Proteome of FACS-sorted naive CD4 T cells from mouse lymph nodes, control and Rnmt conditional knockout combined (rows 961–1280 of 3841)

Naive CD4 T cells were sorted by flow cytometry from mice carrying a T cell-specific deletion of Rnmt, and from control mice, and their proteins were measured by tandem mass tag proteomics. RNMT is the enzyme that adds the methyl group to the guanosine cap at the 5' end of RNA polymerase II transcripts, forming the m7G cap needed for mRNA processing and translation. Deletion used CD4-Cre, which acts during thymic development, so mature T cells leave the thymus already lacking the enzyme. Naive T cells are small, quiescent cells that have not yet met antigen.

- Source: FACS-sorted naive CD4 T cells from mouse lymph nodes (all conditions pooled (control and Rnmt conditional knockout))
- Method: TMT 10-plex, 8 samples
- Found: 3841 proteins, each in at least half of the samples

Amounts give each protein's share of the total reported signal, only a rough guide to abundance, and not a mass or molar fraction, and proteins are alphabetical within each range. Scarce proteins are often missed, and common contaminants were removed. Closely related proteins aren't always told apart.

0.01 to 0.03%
- Abcd1 ATP-binding cassette sub-family D member 1 [P48410]
- Abcf2 ATP-binding cassette sub-family F member 2 [Q99LE6]
- Abcf3 ATP-binding cassette sub-family F member 3 [Q8K268]
- Abracl Costars family protein ABRACL [Q4KML4]
- Acadl Long-chain specific acyl-CoA dehydrogenase, mitochondrial [P51174]
- Acads Short-chain specific acyl-CoA dehydrogenase, mitochondrial [Q07417]
- Acadvl Very long-chain specific acyl-CoA dehydrogenase, mitochondrial [P50544]
- Acot7 Cytosolic acyl coenzyme A thioester hydrolase [Q91V12]
- Acp6 Lysophosphatidic acid phosphatase type 6 [Q8BP40]
- Acsf2 Medium-chain acyl-CoA ligase ACSF2, mitochondrial [Q8VCW8]
- Ada Adenosine deaminase [P03958]
- Adnp Activity-dependent neuroprotector homeobox protein [Q9Z103]
- Ahctf1 Protein ELYS [Q8CJF7]
- Ahcyl2 Putative adenosylhomocysteinase 3 [Q68FL4]
- Akr1a1 Aldo-keto reductase family 1 member A1 [Q9JII6]
- Aldh9a1 4-trimethylaminobutyraldehyde dehydrogenase [Q9JLJ2]
- Alkbh5 RNA demethylase ALKBH5 [Q3TSG4]
- Aqr RNA helicase aquarius [Q8CFQ3]
- Arfgef2 Brefeldin A-inhibited guanine nucleotide-exchange protein 2 [A2A5R2]
- Arhgap27 Rho GTPase-activating protein 27 [A2AB59]
- Arid1a AT-rich interactive domain-containing protein 1A [A2BH40]
- Arl8a ADP-ribosylation factor-like protein 8A [Q8VEH3]
- Atl3 Atlastin-3 [Q91YH5]
- Atp6v1a V-type proton ATPase catalytic subunit A [P50516]
- Atxn2l Ataxin-2-like protein [Q7TQH0]
- Aup1 Lipid droplet-regulating VLDL assembly factor AUP1 [P70295]
- Bag6 Large proline-rich protein BAG6 [Q9Z1R2]
- Bcl11b B-cell lymphoma/leukemia 11B [Q99PV8]
- Bdh1 D-beta-hydroxybutyrate dehydrogenase, mitochondrial [Q80XN0]
- Bri3bp BRI3-binding protein [Q8BXV2]
- Bud31 Protein BUD31 homolog [Q6PGH1]
- Bysl Bystin [O54825]
- Bzw2 eIF5-mimic protein 1 [Q91VK1]
- Calu Calumenin [O35887]
- Camk4 Calcium/calmodulin-dependent protein kinase type IV [P08414]
- Caprin1 Caprin-1 [Q60865]
- Ccdc47 PAT complex subunit CCDC47 [Q9D024]
- Ccsap Centriole, cilia and spindle-associated protein [Q8QZT2]
- Cdc40 Pre-mRNA-processing factor 17 [Q9DC48]
- Cdkn2aip CDKN2A-interacting protein [Q8BI72]
- Cds2 Phosphatidate cytidylyltransferase 2 [Q99L43]
- Celf1 CUGBP Elav-like family member 1 [P28659]
- Cep95 Centrosomal protein of 95 kDa [Q8BVV7]
- Cfap20 Cilia- and flagella-associated protein 20 [Q8BTU1]
- Chd1 Chromodomain-helicase-DNA-binding protein 1 [P40201]
- Chd1l Chromodomain-helicase-DNA-binding protein 1-like [Q9CXF7]
- Cnot3 CCR4-NOT transcription complex subunit 3 [Q8K0V4]
- Cnpy2 Protein canopy homolog 2 [Q9QXT0]
- Cops3 COP9 signalosome complex subunit 3 [O88543]
- Cops4 COP9 signalosome complex subunit 4 [O88544]
- Cops5 COP9 signalosome complex subunit 5 [O35864]
- Cpsf3 Cleavage and polyadenylation specificity factor subunit 3 [Q9QXK7]
- Cryl1 Lambda-crystallin homolog [Q99KP3]
- Csnk2b Casein kinase II subunit beta [P67871]
- Cstf1 Cleavage stimulation factor subunit 1 [Q99LC2]
- Ctnnbl1 Beta-catenin-like protein 1 [Q9CWL8]
- Cul1 Cullin-1 [Q9WTX6]
- Cul2 Cullin-2 [Q9D4H8]
- Cul3 Cullin-3 [Q9JLV5]
- Cyld Ubiquitin carboxyl-terminal hydrolase CYLD [Q80TQ2]
- Cytip Cytohesin-interacting protein [Q91VY6]
- Dad1 Dolichyl-diphosphooligosaccharide--protein glycosyltransferase subunit DAD1 [P61804]
- Dazap1 DAZ-associated protein 1 [Q9JII5]
- Dctn2 Dynactin subunit 2 [Q99KJ8]
- Ddi2 Protein DDI1 homolog 2 [A2ADY9]
- Ddrgk1 DDRGK domain-containing protein 1 [Q80WW9]
- Ddx39a ATP-dependent RNA helicase DDX39A [Q8VDW0]
- Ddx41 Probable ATP-dependent RNA helicase DDX41 [Q91VN6]
- Ddx47 Probable ATP-dependent RNA helicase DDX47 [Q9CWX9]
- Ddx6 Probable ATP-dependent RNA helicase DDX6 [P54823]
- Dido1 Death-inducer obliterator 1 [Q8C9B9]
- Dld Dihydrolipoyl dehydrogenase, mitochondrial [O08749]
- Dnajc11 DnaJ homolog subfamily C member 11 [Q5U458]
- Dnajc7 DnaJ homolog subfamily C member 7 [Q9QYI3]
- Dpf2 Zinc finger protein ubi-d4 [Q61103]
- Dpm1 Dolichol-phosphate mannosyltransferase subunit 1 [O70152]
- Drg1 Developmentally-regulated GTP-binding protein 1 [P32233]
- Dus3l tRNA-dihydrouridine(47) synthase [NAD(P)(+)]-like [Q91XI1]
- Eif1a/Eif1ax Eukaryotic translation initiation factor 1A [Q60872]
- Eif3k Eukaryotic translation initiation factor 3 subunit K [Q9DBZ5]
- Eif4g2 Eukaryotic translation initiation factor 4 gamma 2 [Q62448]
- Eif4g3 Eukaryotic translation initiation factor 4 gamma 3 [Q80XI3]
- Elac2 Zinc phosphodiesterase ELAC protein 2 [Q80Y81]
- Etf1 Eukaryotic peptide chain release factor subunit 1 [Q8BWY3]
- Etfa Electron transfer flavoprotein subunit alpha, mitochondrial [Q99LC5]
- Fabp5 Fatty acid-binding protein 5 [Q05816]
- Faf2 FAS-associated factor 2 [Q3TDN2]
- Farsa Phenylalanine--tRNA ligase alpha subunit [Q8C0C7]
- Farsb Phenylalanine--tRNA ligase beta subunit [Q9WUA2]
- Fbl rRNA 2'-O-methyltransferase fibrillarin [P35550]
- Fbll1 RNA 2'-O-methyltransferase FBLL1 [Q80WS3]
- Fip1l1 Pre-mRNA 3'-end-processing factor FIP1 [Q9D824]
- Fkbp5 Peptidyl-prolyl cis-trans isomerase FKBP5 [Q64378]
- Flot2 Flotillin-2 [Q60634]
- Fnbp1 Formin-binding protein 1 [Q80TY0]
- Foxk1 Forkhead box protein K1 [P42128]
- Ftl1 Ferritin light chain 1 [P29391]
- Fyb1 FYN-binding protein 1 [O35601]
- G6pdx Glucose-6-phosphate 1-dehydrogenase X [Q00612]
- Gadd45gip1 Large ribosomal subunit protein mL64 [Q9CR59]
- Galk2 N-acetylgalactosamine kinase [Q68FH4]
- Gbp2 Guanylate-binding protein 2 [Q9Z0E6]
- Gfm1 Elongation factor G, mitochondrial [Q8K0D5]
- Gimap8 GTPase IMAP family member 8 [Q75N62]
- Git2 ARF GTPase-activating protein GIT2 [Q9JLQ2]
- Glipr2 Golgi-associated plant pathogenesis-related protein 1 [Q9CYL5]
- Gmip GEM-interacting protein [Q6PGG2]
- Gmppb Mannose-1-phosphate guanylyltransferase catalytic subunit beta [Q8BTZ7]
- Gpd1l Glycerol-3-phosphate dehydrogenase 1-like protein [Q3ULJ0]
- Gripap1 GRIP1-associated protein 1 [Q8VD04]
- Gtf2i General transcription factor II-I [Q9ESZ8]
- Hgs Hepatocyte growth factor-regulated tyrosine kinase substrate [Q99LI8]
- Hook3 Protein Hook homolog 3 [Q8BUK6]
- Idh3g Isocitrate dehydrogenase [NAD] subunit gamma 1, mitochondrial [P70404]
- Ikbke Inhibitor of nuclear factor kappa-B kinase subunit epsilon [Q9R0T8]
- Ilk Scaffold protein ILK [O55222]
- Inpp4b Type II inositol 3,4-bisphosphate 4-phosphatase [Q6P1Y8]
- IntS13 Integrator complex subunit 13 [Q8QZV7]
- Ipo4 Importin-4 [Q8VI75]
- Ipo5 Importin-5 [Q8BKC5]
- Ipo7 Importin-7 [Q9EPL8]
- Isyna1 Inositol-3-phosphate synthase 1 [Q9JHU9]
- Kifc1 Kinesin-like protein KIFC1 [Q9QWT9]
- Kpna1 Importin subunit alpha-5 [Q60960]
- Lancl1 Glutathione S-transferase LANCL1 [O89112]
- Lap3 Cytosol aminopeptidase [Q9CPY7]
- Lcp2 Lymphocyte cytosolic protein 2 [Q60787]
- Lig3 DNA ligase 3 [P97386]
- Lman2 Vesicular integral-membrane protein VIP36 [Q9DBH5]
- Lonp1 Lon protease homolog, mitochondrial [Q8CGK3]
- Lrrc8c Volume-regulated anion channel subunit LRRC8C [Q8R502]
- Luc7l3 Luc7-like protein 3 [Q5SUF2]
- Macrod1 ADP-ribose glycohydrolase MACROD1 [Q922B1]
- Magt1 Dolichyl-diphosphooligosaccharide--protein glycosyltransferase subunit MAGT1 [Q9CQY5]
- Man1a1 Mannosyl-oligosaccharide 1,2-alpha-mannosidase IA [P45700]
- Man2c1 Alpha-mannosidase 2C1 [Q91W89]
- Map4k1 Mitogen-activated protein kinase kinase kinase kinase 1 [P70218]
- Map4k4 Mitogen-activated protein kinase kinase kinase kinase 4 [P97820]
- Mapk1 Mitogen-activated protein kinase 1 [P63085]
- Mat2b Methionine adenosyltransferase 2 subunit beta [Q99LB6]
- Mbnl1/Mbnl3/Mbnl2 Muscleblind-like protein 1 [Q9JKP5]
- Mcm4 DNA replication licensing factor MCM4 [P49717]
- Mesd LRP chaperone MESD [Q9ERE7]
- Mlec Malectin [Q6ZQI3]
- Mrpl24 Large ribosomal subunit protein uL24m [Q9CQ06]
- Msra Mitochondrial peptide methionine sulfoxide reductase [Q9D6Y7]
- Mtr Methionine synthase [A6H5Y3]
- Nampt Nicotinamide phosphoribosyltransferase [Q99KQ4]
- Nckap1l Nck-associated protein 1-like [Q8K1X4]
- Ncor1 Nuclear receptor corepressor 1 [Q60974]
- Ndufs8 NADH dehydrogenase [ubiquinone] iron-sulfur protein 8, mitochondrial [Q8K3J1]
- Nfkb1 Nuclear factor NF-kappa-B p105 subunit [P25799]
- Nipbl Nipped-B-like protein [Q6KCD5]
- Nipsnap1 Protein NipSnap homolog 1 [O55125]
- Nmi N-myc-interactor [O35309]
- Nploc4 Nuclear protein localization protein 4 homolog [P60670]
- Nrf1 Nuclear respiratory factor 1 [Q9WU00]
- Nup107 Nuclear pore complex protein Nup107 [Q8BH74]
- Nup133 Nuclear pore complex protein Nup133 [Q8R0G9]
- Nup88 Nuclear pore complex protein Nup88 [Q8CEC0]
- Ola1 Obg-like ATPase 1 [Q9CZ30]
- Opa1 Dynamin-like GTPase OPA1, mitochondrial [P58281]
- Otub1 Ubiquitin thioesterase OTUB1 [Q7TQI3]
- Otulin Ubiquitin thioesterase otulin [Q3UCV8]
- Oxct1 Succinyl-CoA:3-ketoacid coenzyme A transferase 1, mitochondrial [Q9D0K2]
- Pabpn1 Polyadenylate-binding protein 2 [Q8CCS6]
- Pacs1 Phosphofurin acidic cluster sorting protein 1 [Q8K212]
- Pacsin2 Protein kinase C and casein kinase substrate in neurons protein 2 [Q9WVE8]
- Papola Poly(A) polymerase alpha [Q61183]
- Park7 Parkinson disease protein 7 homolog [Q99LX0]
- Parp1 Poly [ADP-ribose] polymerase 1 [P11103]
- Patj InaD-like protein [Q63ZW7]
- Pck2 Phosphoenolpyruvate carboxykinase [GTP], mitochondrial [Q8BH04]
- Pcnt Pericentrin [P48725]
- Pcyt2 Ethanolamine-phosphate cytidylyltransferase [Q922E4]
- Pdcd10 Programmed cell death protein 10 [Q8VE70]
- Pdia4 Protein disulfide-isomerase A4 [P08003]
- Pdlim2 PDZ and LIM domain protein 2 [Q8R1G6]
- Pds5b Sister chromatid cohesion protein PDS5 homolog B [Q4VA53]
- Pes1 Pescadillo homolog [Q9EQ61]
- Pfkp ATP-dependent 6-phosphofructokinase, platelet type [Q9WUA3]
- Pgm3 Phosphoacetylglucosamine mutase [Q9CYR6]
- Pip4k2b Phosphatidylinositol 5-phosphate 4-kinase type-2 beta [Q80XI4]
- Pitpna Phosphatidylinositol transfer protein alpha isoform [P53810]
- Pmm2 Phosphomannomutase 2 [Q9Z2M7]
- Pmpcb Mitochondrial-processing peptidase subunit beta [Q9CXT8]
- Polr2h DNA-directed RNA polymerases I, II, and III subunit RPABC3 [Q923G2]
- Ppan Suppressor of SWI4 1 homolog [Q91YU8]
- Ppip5k2 Inositol hexakisphosphate and diphosphoinositol-pentakisphosphate kinase 2 [Q6ZQB6]
- Ppp1r7 Protein phosphatase 1 regulatory subunit 7 [Q3UM45]
- Ppp4c Serine/threonine-protein phosphatase 4 catalytic subunit [P97470]
- Ppp5c Serine/threonine-protein phosphatase 5 [Q60676]
- Prdx3 Thioredoxin-dependent peroxide reductase, mitochondrial [P20108]
- Prkaa1 5'-AMP-activated protein kinase catalytic subunit alpha-1 [Q5EG47]
- Prkca Protein kinase C alpha type [P20444]
- Prkcb Protein kinase C beta type [P68404]
- Prkcd Protein kinase C delta type [P28867]
- Prkcq Protein kinase C theta type [Q02111]
- Prpf31 U4/U6 small nuclear ribonucleoprotein Prp31 [Q8CCF0]
- Prpf39 Pre-mRNA-processing factor 39 [Q8K2Z2]
- Prpf4 U4/U6 small nuclear ribonucleoprotein Prp4 [Q9DAW6]
- Prpf40a Pre-mRNA-processing factor 40 homolog A [Q9R1C7]
- Prps1 Ribose-phosphate pyrophosphokinase 1 [Q9D7G0]
- Psma5 Proteasome subunit alpha type-5 [Q9Z2U1]
- Psmb6 Proteasome subunit beta type-6 [Q60692]
- Psmc3 26S proteasome regulatory subunit 6A [O88685]
- Psmd12 26S proteasome non-ATPase regulatory subunit 12 [Q9D8W5]
- Psmd7 26S proteasome non-ATPase regulatory subunit 7 [P26516]
- Ptpa Serine/threonine-protein phosphatase 2A activator [P58389]
- Ptpn2 Tyrosine-protein phosphatase non-receptor type 2 [Q06180]
- Ptprcap Protein tyrosine phosphatase receptor type C-associated protein [Q64697]
- Puf60 Poly(U)-binding-splicing factor PUF60 [Q3UEB3]
- Purb Transcriptional regulator protein Pur-beta [O35295]
- Pycard Apoptosis-associated speck-like protein containing a CARD [Q9EPB4]
- Qtrt1 Queuine tRNA-ribosyltransferase catalytic subunit 1 [Q9JMA2]
- Rab11fip1 Rab11 family-interacting protein 1 [Q9D620]
- Rab4b Ras-related protein Rab-4B [Q91ZR1]
- Rabgap1 Rab GTPase-activating protein 1 [A2AWA9]
- Rabggta Geranylgeranyl transferase type-2 subunit alpha [Q9JHK4]
- Rad21 Double-strand-break repair protein rad21 homolog [Q61550]
- Rap2c Ras-related protein Rap-2c [Q8BU31]
- Raver1 Ribonucleoprotein PTB-binding 1 [Q9CW46]
- Rbbp5 Retinoblastoma-binding protein 5 [Q8BX09]
- Rbbp6 E3 ubiquitin-protein ligase RBBP6 [P97868]
- Rbck1 RanBP-type and C3HC4-type zinc finger-containing protein 1 [Q9WUB0]
- Rbm12 RNA-binding protein 12 [Q8R4X3]
- Rbm26 RNA-binding protein 26 [Q6NZN0]
- Rbm4b RNA-binding protein 4B [Q8VE92]
- Rbm5 RNA-binding protein 5 [Q91YE7]
- Rbmx RNA-binding motif protein, X chromosome [Q9WV02]
- Ric8a Chaperone Ric-8A [Q3TIR3]
- Rnf20 E3 ubiquitin-protein ligase BRE1A [Q5DTM8]
- Rnf31 E3 ubiquitin-protein ligase RNF31 [Q924T7]
- Rnps1 RNA-binding protein with serine-rich domain 1 [Q99M28]
- Rpl24 Large ribosomal subunit protein eL24 [Q8BP67]
- Rpl28 Large ribosomal subunit protein eL28 [P41105]
- Rpl32/Rpl32-ps Large ribosomal subunit protein eL32 [P62911]
- Rps21 Small ribosomal subunit protein eS21 [Q9CQR2]
- Rps6ka3 Ribosomal protein S6 kinase alpha-3 [P18654]
- Rrbp1 Ribosome-binding protein 1 [Q99PL5]
- Sacm1l Phosphatidylinositol-3-phosphatase SAC1 [Q9EP69]
- Sar1b Small COPII coat GTPase SAR1B [Q9CQC9]
- Sars2 Serine--tRNA ligase, mitochondrial [Q9JJL8]
- Sbds Ribosome maturation protein SBDS [P70122]
- Scfd1 Sec1 family domain-containing protein 1 [Q8BRF7]
- Sdhb Succinate dehydrogenase [ubiquinone] iron-sulfur subunit, mitochondrial [Q9CQA3]
- Sec13 Protein SEC13 homolog [Q9D1M0]
- Sec61a1/Sec61a2 Protein transport protein Sec61 subunit alpha isoform 1 [P61620]
- Sema4d Semaphorin-4D [O09126]
- Septin2 Septin-2 [P42208]
- Septin6 Septin-6 [Q9R1T4]
- Serbp1 SERPINE1 mRNA-binding protein 1 [Q9CY58]
- Setd3 Actin-histidine N-methyltransferase [Q91WC0]
- Sirt7 NAD-dependent protein deacetylase sirtuin-7 [Q8BKJ9]
- Slc25a1 Tricarboxylate transport protein, mitochondrial [Q8JZU2]
- Smarcb1 SWI/SNF-related matrix-associated actin-dependent regulator of chromatin subfamily B member 1 [Q9Z0H3]
- Smc6 Structural maintenance of chromosomes protein 6 [Q924W5]
- Smg1 Serine/threonine-protein kinase SMG1 [Q8BKX6]
- Snip1 Smad nuclear-interacting protein 1 [Q8BIZ6]
- Snrpg Small nuclear ribonucleoprotein G [P62309]
- Snx3 Sorting nexin-3 [O70492]
- Sod1 Superoxide dismutase [Cu-Zn] [P08228]
- Spcs2 Signal peptidase complex subunit 2 [Q9CYN2]
- Srbd1 S1 RNA-binding domain-containing protein 1 [Q497V5]
- Srrm1 Serine/arginine repetitive matrix protein 1 [Q52KI8]
- Ssr4 Translocon-associated protein subunit delta [Q62186]
- Stim1 Stromal interaction molecule 1 [P70302]
- Stoml2 Stomatin-like protein 2, mitochondrial [Q99JB2]
- Stxbp2 Syntaxin-binding protein 2 [Q64324]
- Sucla2 Succinate--CoA ligase [ADP-forming] subunit beta, mitochondrial [Q9Z2I9]
- Syf2 Pre-mRNA-splicing factor SYF2 [Q9D198]
- Syncrip Heterogeneous nuclear ribonucleoprotein Q [Q7TMK9]
- Syne2 Nesprin-2 [Q6ZWQ0]
- Tagln2 Transgelin-2 [Q9WVA4]
- Taok3 Serine/threonine-protein kinase TAO3 [Q8BYC6]
- Tars2 Threonine--tRNA ligase, mitochondrial [Q3UQ84]
- Tbc1d10c Carabin [Q8C9V1]
- Tbc1d15 TBC1 domain family member 15 [Q9CXF4]
- Tbcb Tubulin-folding cofactor B [Q9D1E6]
- Tbcd Tubulin-specific chaperone D [Q8BYA0]
- Tcf7 Transcription factor 7 [Q00417]
- Thy1 Thy-1 membrane glycoprotein [P01831]
- Tmem11 Transmembrane protein 11, mitochondrial [Q8BK08]
- Tnpo1 Transportin-1 [Q8BFY9]
- Trnt1 CCA tRNA nucleotidyltransferase 1, mitochondrial [Q8K1J6]
- Ttc38 Tetratricopeptide repeat protein 38 [A3KMP2]
- Tut1 Speckle targeted PIP5K1A-regulated poly(A) polymerase [Q8R3F9]
- Tut7 Terminal uridylyltransferase 7 [Q5BLK4]
- Uba6 Ubiquitin-like modifier-activating enzyme 6 [Q8C7R4]
- Ubash3a Ubiquitin-associated and SH3 domain-containing protein A [Q3V3E1]
- Ube3a Ubiquitin-protein ligase E3A [O08759]
- Uchl3/Uchl4 Ubiquitin carboxyl-terminal hydrolase isozyme L3 [Q9JKB1]
- Ufd1 Ubiquitin recognition factor in ER-associated degradation protein 1 [P70362]
- Ufl1 E3 UFM1-protein ligase 1 [Q8CCJ3]
- Uimc1 BRCA1-A complex subunit RAP80 [Q5U5Q9]
- Umps Uridine 5'-monophosphate synthase [P13439]
- Usp14 Ubiquitin carboxyl-terminal hydrolase 14 [Q9JMA1]
- Usp39 Ubiquitin carboxyl-terminal hydrolase 39 [Q3TIX9]
- Usp47 Ubiquitin carboxyl-terminal hydrolase 47 [Q8BY87]
- Vapb Vesicle-associated membrane protein-associated protein B [Q9QY76]
- Vdac2 Non-selective voltage-gated ion channel VDAC2 [Q60930]
- Vps26b Vacuolar protein sorting-associated protein 26B [Q8C0E2]
- Vps33b Vacuolar protein sorting-associated protein 33B [P59016]
- Vps36 Vacuolar protein-sorting-associated protein 36 [Q91XD6]
- Wapl Wings apart-like protein homolog [Q65Z40]
- Washc5 WASH complex subunit 5 [Q8C2E7]
- Wdr12 Ribosome biogenesis protein WDR12 [Q9JJA4]
- Wdr33 pre-mRNA 3' end processing protein WDR33 [Q8K4P0]
- Wdr43 WD repeat-containing protein 43 [Q6ZQL4]
- Wdr46 WD repeat-containing protein 46 [Q9Z0H1]
- Wipf1 WAS/WASL-interacting protein family member 1 [Q8K1I7]
- Xpnpep1 Xaa-Pro aminopeptidase 1 [Q6P1B1]
- Xpo7 Exportin-7 [Q9EPK7]
- Yars1 Tyrosine--tRNA ligase, cytoplasmic [Q91WQ3]
- Ywhah 14-3-3 protein eta [P68510]
- Ywhaq 14-3-3 protein theta [P68254]
- Zc3h11a Zinc finger CCCH domain-containing protein 11A [Q6NZF1]
- Zfr Zinc finger RNA-binding protein [O88532]
- Znf512 Zinc finger protein 512 [Q69Z99]
- Zpr1 Zinc finger protein ZPR1 [Q62384]